## RAB6B (Uncharacterized protein), Cavia porcellus

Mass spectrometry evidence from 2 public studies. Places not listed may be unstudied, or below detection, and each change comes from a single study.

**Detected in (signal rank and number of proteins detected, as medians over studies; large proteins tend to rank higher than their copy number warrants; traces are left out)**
cochlea [no. 380 of 1300 (1 study)]
retina [no. 1500 of 6600 (1 study)]
choroid [no. 2100 of 6700 (1 study)]
sclera [no. 3200 of 6100 (1 study)]